== Cricetulus griseus I79_017563 40S ribosomal protein S20 [G3I2D3] ==

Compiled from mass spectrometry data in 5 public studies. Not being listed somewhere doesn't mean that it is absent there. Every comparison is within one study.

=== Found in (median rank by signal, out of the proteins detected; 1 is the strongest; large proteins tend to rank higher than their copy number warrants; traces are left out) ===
- CHO-K1 cells [no. 130 of 4400 (3 studies, 90 to 1300)]
- CHO-K1GS cells [no. 170 of 4700 (1 study)]
- V79 cells [no. 200 of 2200 (1 study)]

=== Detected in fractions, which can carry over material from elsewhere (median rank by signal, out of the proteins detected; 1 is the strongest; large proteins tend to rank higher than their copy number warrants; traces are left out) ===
- CHO cells, subcellular fractions pooled [no. 110 of 4600 (1 study)]